MLH1 MutL homolog 1 in Chlorocebus sabaeus

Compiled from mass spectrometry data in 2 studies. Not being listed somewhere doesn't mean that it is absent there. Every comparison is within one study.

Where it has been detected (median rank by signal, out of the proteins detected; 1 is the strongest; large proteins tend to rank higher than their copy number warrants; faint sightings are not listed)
COS-7 cells; #3600 of 7900 (1 study)
Vero E6 cells; #4100 of 6100 (1 study)
Vero E6 cells (Chlorocebus sabaeus with Severe acute respiratory syndrome coronavirus 2); #4300 of 6100 (1 study)